## LPC 19:1

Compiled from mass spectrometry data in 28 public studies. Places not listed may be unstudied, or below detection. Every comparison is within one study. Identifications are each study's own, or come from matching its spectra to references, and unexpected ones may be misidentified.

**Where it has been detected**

• blood plasma (Mus musculus)	5 studies
• blood plasma (Homo sapiens)	2 studies
• liver (Mus musculus)	2 studies
• mother bulb (Corydalis yanhusuo)	1 study
• son bulb (Corydalis yanhusuo)	1 study
• skeletal muscle (Danio rerio)	1 study
• fruit (Eriobotrya japonica)	1 study
• whole body (Haemonchus contortus)	1 study
• subcutaneous adipose tissue (Homo sapiens)	1 study
• visceral adipose tissue (Homo sapiens)	1 study
• bone (Homo sapiens)	1 study
• blood (Homo sapiens)	1 study
• HT-1080 cells (Homo sapiens)	1 study
• adrenal gland (Mus musculus)	1 study
• small intestine (Mus musculus)	1 study
• epididymal adipose tissue (Mus musculus)	1 study
• cerebral cortex (Mus musculus)	1 study
• skeletal muscle (Mus musculus)	1 study
• kidney (Mus musculus)	1 study
• blood serum (Mus musculus)	1 study
• lung (Mus musculus)	1 study
• heart ventricle (Mus musculus)	1 study
• mPDAC1 cells (Mus musculus)	1 study
• pancreatic cancer cells (Mus musculus)	1 study
• bone marrow-derived macrophages (Mus musculus)	1 study
• blood serum (Rattus norvegicus)	1 study
• blood plasma (Rattus norvegicus)	1 study
• optic tectum (Xenopus laevis)	1 study

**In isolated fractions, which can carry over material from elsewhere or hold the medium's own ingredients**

• kidney cortex, mitochondria (Rattus norvegicus)	1 study

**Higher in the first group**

• Fads2 knockout vs wild type, in liver of 8-10 week old male C57BL/6J mice: 2.9x (n=3)
• aged (112 weeks) vs young (8 weeks), in liver of male C57BL/6J mice: 2.1x (n=5)
• maturity period vs expansion period, in mother bulbs of field-grown Corydalis yanhusuo: 2.7x (n=3)

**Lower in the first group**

• high-fat diet for 10 weeks vs chow diet, both in adult mice, in blood plasma of male C57BL/6 mice: 3.8x (n=10)
• SCD inhibitor CAY10566 vs vehicle, both on low oleic acid diet, in blood plasma of B16F10 melanoma-bearing C57BL/6 mice: 2.1x (n=6)
• alkylglycerol diet vs standard chow, in non-transgenic mice, in blood plasma of 26-week-old female mice: 1.6x (n=11)
• streptozotocin-induced diabetes (16 weeks) vs non-diabetic vehicle, in blood plasma of adult male FVB/NJ mice: 1.7x (n=6)
• trifluoroacetate vs PBS vehicle, in blood plasma of female LDLr-/- mice: 1.6x (n=10)
• LPS plus IFNγ vs untreated, in bone marrow-derived macrophages from mice: 8.4x (n=4)
• obese vs lean, subcutaneous depot, in subcutaneous white adipose tissue pools from humans: 6.9x (n=3)

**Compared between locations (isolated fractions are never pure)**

• son bulb vs mother bulb, expansion period, in Corydalis yanhusuo: 2.8x higher (n=3)